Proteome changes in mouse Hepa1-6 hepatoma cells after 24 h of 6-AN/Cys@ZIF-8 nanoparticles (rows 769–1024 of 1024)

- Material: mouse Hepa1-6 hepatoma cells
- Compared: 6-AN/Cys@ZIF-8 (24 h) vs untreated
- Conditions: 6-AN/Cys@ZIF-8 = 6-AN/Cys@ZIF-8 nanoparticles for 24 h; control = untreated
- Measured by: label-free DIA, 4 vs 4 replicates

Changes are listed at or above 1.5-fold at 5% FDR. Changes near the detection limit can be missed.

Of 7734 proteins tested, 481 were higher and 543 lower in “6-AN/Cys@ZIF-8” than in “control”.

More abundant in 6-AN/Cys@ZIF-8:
gene name	name	fold change	consistent replicates	q
Apoe	Apolipoprotein E	1.6×	4/4	3e-05
Cant1	Soluble calcium-activated nucleotidase 1	1.6×	4/4	1e-05
Flnb	Filamin-B	1.6×	4/4	1e-07
Mblac2	Acyl-coenzyme A thioesterase MBLAC2	1.6×	4/4	0.001
Etv4	ETS translocation variant 4	1.6×	4/4	0.02
Jade3	Protein Jade-3	1.6×	4/4	0.0007
Mapkapk5	MAP kinase-activated protein kinase 5	1.6×	4/4	0.04
Itm2c	Integral membrane protein 2C	1.6×	4/4	6e-06
Sik1	Serine/threonine-protein kinase SIK1	1.6×	4/4	0.0007
Arf1	ADP-ribosylation factor 1	1.6×	4/4	0.003
Kctd5	BTB/POZ domain-containing protein KCTD5	1.6×	4/4	1e-06
Stx6	Syntaxin-6	1.6×	4/4	5e-06
Natd1	Protein NATD1	1.6×	4/4	4e-06
Atat1	Alpha-tubulin N-acetyltransferase 1	1.6×	4/4	0.001
Rnf217	E3 ubiquitin-protein ligase RNF217	1.6×	3/3	0.03
Pdlim7	PDZ and LIM domain protein 7	1.6×	4/4	3e-07
Fam50a	Protein FAM50A	1.6×	4/4	4e-07
Tada3	Transcriptional adapter 3	1.6×	4/4	0.0001
Pip4p1	Type 1 phosphatidylinositol 4,5-bisphosphate 4-phosphatase	1.6×	4/4	5e-05
Spire1	Protein spire homolog 1	1.6×	4/4	0.0006
Slc2a8	Solute carrier family 2, facilitated glucose transporter member 8	1.6×	4/4	0.006
Ivl	Involucrin	1.6×	4/4	0.008
Tnks	Poly [ADP-ribose] polymerase tankyrase-1	1.6×	4/4	6e-05
Usp19	Ubiquitin carboxyl-terminal hydrolase 19	1.6×	4/4	2e-07
Kif18b	Kinesin-like protein KIF18B	1.6×	4/4	3e-05
Rftn1	Raftlin	1.6×	4/4	3e-06
Sh3bgrl2	SH3 domain-binding glutamic acid-rich-like protein 2	1.6×	4/4	9e-06
Midn	Midnolin	1.6×	4/4	0.004
Hsp90aa1	Heat shock protein HSP 90-alpha	1.6×	4/4	2e-07
Entr1	Endosome-associated-trafficking regulator 1	1.6×	3/3	0.04
E2f3	Transcription factor E2F3	1.6×	4/4	0.01
Ndst1	Bifunctional heparan sulfate N-deacetylase/N-sulfotransferase 1	1.6×	4/4	7e-07
Ttc9c	Tetratricopeptide repeat protein 9C	1.6×	4/4	9e-07
Nabp1	SOSS complex subunit B2	1.6×	4/4	0.002
Csnk1g3	Casein kinase I isoform gamma-3	1.6×	4/4	1e-06
Lpl	Lipoprotein lipase	1.6×	4/4	0.003
Gpnmb	Transmembrane glycoprotein NMB	1.6×	4/4	5e-07
Cbfb	Core-binding factor subunit beta	1.6×	4/4	9e-07
Plekhn1	Probable pleckstrin homology domain-containing family N member 1	1.6×	4/4	0.002
Osbpl5	Oxysterol-binding protein-related protein 5	1.6×	4/4	0.02
Cib1	Calcium and integrin-binding protein 1	1.6×	4/4	0.002
Tmem267	Transmembrane protein 267	1.6×	4/4	0.003
Rnf41	E3 ubiquitin-protein ligase NRDP1	1.5×	4/4	0.02
Acot2	Acyl-coenzyme A thioesterase 2, mitochondrial	1.5×	4/4	8e-06
Card19	Caspase recruitment domain-containing protein 19	1.5×	4/4	1e-05
Znf622	Cytoplasmic 60S subunit biogenesis factor ZNF622	1.5×	4/4	6e-06
Plekhg5	Pleckstrin homology domain-containing family G member 5	1.5×	4/4	0.04
Gdpd1	Lysophospholipase D GDPD1	1.5×	4/4	3e-05
Txndc9	Thioredoxin domain-containing protein 9	1.5×	4/4	4e-06
Junb	Transcription factor JunB	1.5×	4/4	1e-05
Cdca8	Borealin	1.5×	4/4	7e-05
Suco	SUN domain-containing ossification factor	1.5×	4/4	0.003
Ftl1	Ferritin light chain 1	1.5×	4/4	0.02
Grb2	Growth factor receptor-bound protein 2	1.5×	4/4	3e-07
Tmem59	Transmembrane protein 59	1.5×	4/4	7e-06
Cacnb3	Voltage-dependent L-type calcium channel subunit beta-3	1.5×	4/4	0.0001
Gnl2	Nucleolar GTP-binding protein 2	1.5×	4/4	7e-07
Hspa8	Heat shock cognate 71 kDa protein	1.5×	4/4	3e-07
Slc25a19	Mitochondrial thiamine pyrophosphate carrier	1.5×	4/4	7e-06
Znf787	Zinc finger protein 787	1.5×	4/4	0.008
Dnajb6	DnaJ homolog subfamily B member 6	1.5×	4/4	1e-06
Mfap3	Microfibril-associated glycoprotein 3	1.5×	4/4	0.0001
Amz2	Archaemetzincin-2	1.5×	4/4	0.03
Tor1aip2	Torsin-1A-interacting protein 2	1.5×	4/4	2e-06
Tnfrsf21	Tumor necrosis factor receptor superfamily member 21	1.5×	4/4	0.0003
Smim29	Small integral membrane protein 29	1.5×	4/4	0.006
Snx11	Sorting nexin-11	1.5×	4/4	0.003
Usp22	Ubiquitin carboxyl-terminal hydrolase 22	1.5×	4/4	0.0002
Cd44	CD44 antigen	1.5×	4/4	0.0001
Mknk1	MAP kinase-interacting serine/threonine-protein kinase 1	1.5×	4/4	0.002
Zc3h11a	Zinc finger CCCH domain-containing protein 11A	1.5×	4/4	1e-05
Rassf8	Ras association domain-containing protein 8	1.5×	4/4	0.0008
Mthfd2	Bifunctional methylenetetrahydrofolate dehydrogenase/cyclohydrolase, mitochondrial	1.5×	4/4	3e-07
Sumf1	Formylglycine-generating enzyme	1.5×	4/4	4e-05
Fosl2	Fos-related antigen 2	1.5×	4/4	7e-05
Vps37b	Vacuolar protein sorting-associated protein 37B	1.5×	4/4	1e-05
Rhou	Rho-related GTP-binding protein RhoU	1.5×	4/4	0.001
Hif1an	Hypoxia-inducible factor 1-alpha inhibitor	1.5×	4/4	0.0004
Pgrmc1	Membrane-associated progesterone receptor component 1	1.5×	4/4	2e-06
Pnpla2	Patatin-like phospholipase domain-containing protein 2	1.5×	4/4	0.0003
Gabarap	Gamma-aminobutyric acid receptor-associated protein	1.5×	4/4	8e-06
Orai1	Calcium release-activated calcium channel protein 1	1.5×	4/4	0.0002
Btrc	F-box/WD repeat-containing protein 1A	1.5×	2/2	0.03
Nop53	Ribosome biogenesis protein NOP53	1.5×	4/4	0.0001
B1ARW8	Uncharacterized protein C1orf122 homolog	1.5×	4/4	0.01
Larp4b	La-related protein 4B	1.5×	4/4	8e-07
Vti1a	Vesicle transport through interaction with t-SNAREs homolog 1A	1.5×	4/4	4e-05
Sox9	Transcription factor SOX-9	1.5×	4/4	0.0003
Znf428	Zinc finger protein 428	1.5×	4/4	0.007
Ap5z1	AP-5 complex subunit zeta-1	1.5×	4/4	9e-06
Arg2	Arginase-2, mitochondrial	1.5×	4/4	3e-06
Ypel5	Protein yippee-like 5	1.5×	4/4	4e-05
Lamc1	Laminin subunit gamma-1	1.5×	4/4	3e-06
Irgq	Immunity-related GTPase family Q protein	1.5×	4/4	3e-05
Abcc2	ATP-binding cassette sub-family C member 2	1.5×	4/4	2e-07

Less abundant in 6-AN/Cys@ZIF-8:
gene name	name	fold change	consistent replicates	q
Pde4dip	Myomegalin	1.6×	4/4	5e-06
Akap13	A-kinase anchor protein 13	1.6×	4/4	5e-06
Nop9	Nucleolar protein 9	1.6×	4/4	3e-06
Smg5	Nonsense-mediated mRNA decay factor SMG5	1.6×	4/4	4e-07
Nsd3	Histone-lysine N-methyltransferase NSD3	1.6×	4/4	3e-05
Zhx3	Zinc fingers and homeoboxes protein 3	1.6×	4/4	0.0006
Nkd1	Protein naked cuticle homolog 1	1.6×	4/4	2e-05
Dus1l	tRNA-dihydrouridine(16/17) synthase [NAD(P)(+)]-like	1.6×	4/4	0.0005
Msantd3	Myb/SANT-like DNA-binding domain-containing protein 3	1.6×	4/4	0.0008
Ftsj1	tRNA (cytidine(32)/guanosine(34)-2'-O)-methyltransferase	1.6×	4/4	0.002
Ahdc1	Transcription factor Gibbin	1.6×	4/4	0.0003
Irs2	Insulin receptor substrate 2	1.6×	4/4	8e-06
Dennd5b	DENN domain-containing protein 5B	1.6×	4/4	1e-06
Smc6	Structural maintenance of chromosomes protein 6	1.6×	4/4	3e-06
Usp47	Ubiquitin carboxyl-terminal hydrolase 47	1.6×	4/4	7e-08
Ctc1	CST complex subunit CTC1	1.6×	4/4	9e-07
Atg16l2	Protein Atg16l2	1.6×	4/4	0.01
Arid5b	AT-rich interactive domain-containing protein 5B	1.6×	4/4	4e-05
Trim27	Zinc finger protein RFP	1.6×	4/4	6e-05
Abhd6	Monoacylglycerol lipase ABHD6	1.6×	4/4	3e-05
Tbcel	Tubulin-specific chaperone cofactor E-like protein	1.6×	4/4	1e-06
Angel2	Protein angel homolog 2	1.6×	4/4	8e-06
Parp14	Protein mono-ADP-ribosyltransferase PARP14	1.6×	4/4	3e-05
Tent2	Poly(A) RNA polymerase GLD2	1.6×	4/4	0.0004
Dab2ip	Disabled homolog 2-interacting protein	1.6×	4/4	2e-06
Cdk9	Cyclin-dependent kinase 9	1.6×	4/4	1e-06
Ccser2	Serine-rich coiled-coil domain-containing protein 2	1.6×	3/3	0.01
Zer1	Protein zer-1 homolog	1.6×	4/4	0.004
Raver1	Ribonucleoprotein PTB-binding 1	1.6×	4/4	1e-05
Actr8	Actin-related protein 8	1.6×	4/4	2e-05
Helz	Probable helicase with zinc finger domain	1.6×	4/4	7e-07
Fbxo45	F-box/SPRY domain-containing protein 1	1.6×	4/4	0.02
Ubn1	Ubinuclein-1	1.6×	2/2	0.005
Fem1c	Protein fem-1 homolog C	1.6×	4/4	0.0006
Tnpo3	Transportin-3	1.6×	4/4	3e-06
Usp48	Ubiquitin carboxyl-terminal hydrolase 48	1.6×	4/4	5e-06
Pan2	PAN2-PAN3 deadenylation complex catalytic subunit Pan2	1.6×	4/4	8e-06
Ipo7	Importin-7	1.6×	4/4	6e-07
Apbb1	Amyloid beta precursor protein binding family B member 1	1.6×	4/4	0.0002
Rtel1	Regulator of telomere elongation helicase 1	1.6×	4/4	0.01
Fancd2	Fanconi anemia group D2 protein homolog	1.6×	4/4	1e-06
Ccnt1	Cyclin-T1	1.6×	4/4	3e-07
Chuk	Inhibitor of nuclear factor kappa-B kinase subunit alpha	1.6×	4/4	6e-06
Rbms2	RNA-binding motif, single-stranded-interacting protein 2	1.6×	4/4	3e-06
Ppp1r12b	Protein phosphatase 1 regulatory subunit 12B	1.6×	4/4	7e-06
Usp45	Ubiquitin carboxyl-terminal hydrolase 45	1.6×	4/4	9e-05
Lrch1	Leucine-rich repeat and calponin homology domain-containing protein 1	1.6×	4/4	0.009
Slc25a28	Mitoferrin-2	1.6×	4/4	3e-05
Cyp1a1	Cytochrome P450 1A1	1.6×	4/4	2e-06
Znf281	Zinc finger protein 281	1.6×	4/4	8e-06
C1galt1c1	C1GALT1-specific chaperone 1	1.6×	4/4	0.0002
Dcaf5	DDB1- and CUL4-associated factor 5	1.6×	4/4	2e-05
Ubr3	E3 ubiquitin-protein ligase UBR3	1.6×	4/4	2e-07
Mkln1	Muskelin	1.6×	4/4	2e-06
LRWD1	Leucine-rich repeat and WD repeat-containing protein 1	1.6×	4/4	4e-05
Nt5c3a	Cytosolic 5'-nucleotidase 3A	1.6×	4/4	4e-07
Fgd3	FYVE, RhoGEF and PH domain-containing protein 3	1.6×	4/4	4e-05
Trim8	E3 ubiquitin-protein ligase TRIM8	1.6×	2/2	0.008
Elp2	Elongator complex protein 2	1.6×	4/4	8e-07
Ap4s1	AP-4 complex subunit sigma-1	1.6×	4/4	0.01
Shroom3	Protein Shroom3	1.6×	4/4	0.0001
Cyp4b1	Cytochrome P450 4B1	1.6×	3/3	0.05
Wapl	Wings apart-like protein homolog	1.6×	4/4	7e-07
Akr1c18	Aldo-keto reductase family 1 member C18	1.6×	4/4	8e-05
Baz1a	Bromodomain adjacent to zinc finger domain protein 1A	1.6×	4/4	1e-06
Hdac3	Histone deacetylase 3	1.6×	4/4	4e-06
Usp15	Ubiquitin carboxyl-terminal hydrolase 15	1.6×	4/4	1e-06
Myd88	Myeloid differentiation primary response protein MyD88	1.6×	4/4	8e-05
Usp40	Ubiquitin carboxyl-terminal hydrolase 40	1.6×	4/4	1e-06
Elp4	Elongator complex protein 4	1.6×	4/4	2e-06
Znf462	Zinc finger protein 462	1.6×	4/4	4e-07
Serpina3g	Serine protease inhibitor A3G	1.6×	4/4	0.002
Hyal2	Hyaluronidase-2	1.6×	4/4	0.02
Gatad1	GATA zinc finger domain-containing protein 1	1.6×	4/4	0.005
Prmt7	Protein arginine N-methyltransferase 7	1.6×	4/4	0.0002
Mphosph8	M-phase phosphoprotein 8	1.6×	4/4	2e-05
Golm2	Protein GOLM2	1.6×	4/4	0.0005
E2f4	Transcription factor E2F4	1.6×	4/4	7e-05
Zyg11b	Protein zyg-11 homolog B	1.6×	4/4	3e-06
Herc4	Probable E3 ubiquitin-protein ligase HERC4	1.6×	4/4	7e-06
Zc3hav1l	Zinc finger CCCH-type antiviral protein 1-like	1.6×	4/4	0.004
Urah	5-hydroxyisourate hydrolase	1.6×	4/4	6e-05
Pbk	Lymphokine-activated killer T-cell-originated protein kinase	1.5×	4/4	7e-05
Map3k1	Mitogen-activated protein kinase kinase kinase 1	1.5×	4/4	0.0004
Glod5	Glyoxalase domain-containing protein 5	1.5×	4/4	0.0002
Aip	AH receptor-interacting protein	1.5×	4/4	4e-07
Cavin3	Caveolae-associated protein 3	1.5×	4/4	0.0002
Ssu72	RNA polymerase II subunit A C-terminal domain phosphatase SSU72	1.5×	4/4	7e-06
Rdh10	Retinol dehydrogenase 10	1.5×	4/4	6e-06
Sort1	Sortilin	1.5×	4/4	6e-05
Arhgef28	Rho guanine nucleotide exchange factor 28	1.5×	4/4	2e-06
Arhgef10l	Rho guanine nucleotide exchange factor 10-like protein	1.5×	4/4	2e-06
Polr1h	DNA-directed RNA polymerase I subunit RPA12	1.5×	4/4	5e-05
Skt	Sickle tail protein	1.5×	4/4	6e-07
Arhgap6	Rho GTPase-activating protein 6	1.5×	4/4	3e-05
Bcar3	Breast cancer anti-estrogen resistance protein 3 homolog	1.5×	4/4	2e-06
Tmem242	Transmembrane protein 242	1.5×	4/4	0.0009
Cep76	Centrosomal protein of 76 kDa	1.5×	4/4	0.001
Ptgfrn	Prostaglandin F2 receptor negative regulator	1.5×	4/4	2e-06
Mettl1	tRNA (guanine-N(7)-)-methyltransferase	1.5×	4/4	1e-05
Selenoo	Protein adenylyltransferase SelO, mitochondrial	1.5×	4/4	0.006
Eif2d	Eukaryotic translation initiation factor 2D	1.5×	4/4	8e-06
Itgb5	Integrin beta-5	1.5×	4/4	0.007
Nsmaf	Protein FAN	1.5×	4/4	1e-06
Bnip3	BCL2/adenovirus E1B 19 kDa protein-interacting protein 3	1.5×	4/4	3e-05
Cdc27	Cell division cycle protein 27 homolog	1.5×	4/4	2e-06
Wdr4	tRNA (guanine-N(7)-)-methyltransferase non-catalytic subunit WDR4	1.5×	4/4	4e-06
Rab3ip	Rab-3A-interacting protein	1.5×	4/4	0.0001
Tbc1d31	TBC1 domain family member 31	1.5×	4/4	1e-05
Zbed6	Zinc finger BED domain-containing protein 6	1.5×	4/4	0.0002
Tpgs1	Tubulin polyglutamylase complex subunit 1	1.5×	4/4	0.005
Q99KU6	Bombesin receptor-activated protein C6orf89 homolog	1.5×	3/3	0.01
Senp3	Sentrin-specific protease 3	1.5×	4/4	1e-06
Apobec3	DNA dC->dU-editing enzyme APOBEC-3	1.5×	4/4	5e-07
Ddhd2	Triacylglycerol hydrolase DDHD2	1.5×	4/4	2e-05
Kmt2d	Histone-lysine N-methyltransferase 2D	1.5×	4/4	0.0002
Dip2a	Disco-interacting protein 2 homolog A	1.5×	4/4	1e-06
Osbpl3	Oxysterol-binding protein-related protein 3	1.5×	4/4	1e-06
Exoc6b	Exocyst complex component 6B	1.5×	4/4	3e-06
Rsbn1	Lysine-specific demethylase 9	1.5×	4/4	5e-05
Trdmt1	tRNA (cytosine(38)-C(5))-methyltransferase	1.5×	4/4	0.02
Ldlrap1	Low density lipoprotein receptor adapter protein 1	1.5×	4/4	3e-05
Mef2d	Myocyte-specific enhancer factor 2D	1.5×	4/4	0.0004
Herc2	E3 ubiquitin-protein ligase HERC2	1.5×	4/4	2e-06
Ddx55	ATP-dependent RNA helicase DDX55	1.5×	4/4	1e-05
Mab21l4	Protein mab-21-like 4	1.5×	4/4	0.003
Atg4b	Cysteine protease ATG4B	1.5×	4/4	2e-06
Pik3c2a	Phosphatidylinositol 4-phosphate 3-kinase C2 domain-containing subunit alpha	1.5×	4/4	3e-07
N4bp2l2	NEDD4-binding protein 2-like 2	1.5×	4/4	5e-05
Ckap4	Cytoskeleton-associated protein 4	1.5×	4/4	2e-07
Elp6	Elongator complex protein 6	1.5×	4/4	0.0004
Pold4	DNA polymerase delta subunit 4	1.5×	4/4	0.006
Nipbl	Nipped-B-like protein	1.5×	4/4	2e-06
Rapgef2	Rap guanine nucleotide exchange factor 2	1.5×	4/4	0.0002
Fndc3b	Fibronectin type III domain-containing protein 3B	1.5×	4/4	5e-06
Fanci	Fanconi anemia group I protein homolog	1.5×	4/4	4e-06
Naf1	H/ACA ribonucleoprotein complex non-core subunit NAF1	1.5×	4/4	0.0002
Septin10	Septin-10	1.5×	4/4	5e-06
Cdkn1b	Cyclin-dependent kinase inhibitor 1B	1.5×	4/4	0.0009
Dnaaf9	Dynein axonemal assembly factor 9	1.5×	4/4	0.008
Elp3	Elongator complex protein 3	1.5×	4/4	2e-06
Xrn1	5'-3' exoribonuclease 1	1.5×	4/4	3e-06
Smurf1	E3 ubiquitin-protein ligase SMURF1	1.5×	4/4	0.0005
Nrg1	Pro-neuregulin-1, membrane-bound isoform	1.5×	4/4	6e-05
Spry1	Protein sprouty homolog 1	1.5×	4/4	0.004
Fam168a	Protein FAM168A	1.5×	4/4	0.002
Kntc1	Kinetochore-associated protein 1	1.5×	4/4	3e-06
Usp53	Ubiquitin carboxyl-terminal hydrolase 53	1.5×	4/4	0.01
Ntan1	Protein N-terminal asparagine amidohydrolase	1.5×	4/4	0.0001
Hunk	Hormonally up-regulated neu tumor-associated kinase	1.5×	4/4	0.002
Slc25a46	Mitochondrial outer membrane protein SLC25A46	1.5×	4/4	0.002
Gramd4	GRAM domain-containing protein 4	1.5×	4/4	3e-05
Gse1	Genetic suppressor element 1	1.5×	4/4	0.0007
Efcc1	EF-hand and coiled-coil domain-containing protein 1	1.5×	3/3	0.005
Cmtr2	Cap-specific mRNA (nucleoside-2'-O-)-methyltransferase 2	1.5×	4/4	0.0003
Dnajc21	DnaJ homolog subfamily C member 21	1.5×	4/4	0.0001
Iftap	Intraflagellar transport-associated protein	1.5×	4/4	0.03
Chd8	Chromodomain-helicase-DNA-binding protein 8	1.5×	4/4	2e-05
Ints8	Integrator complex subunit 8	1.5×	4/4	1e-05
Lrch3	DISP complex protein LRCH3	1.5×	4/4	6e-05
Nfkbie	NF-kappa-B inhibitor epsilon	1.5×	2/2	0.04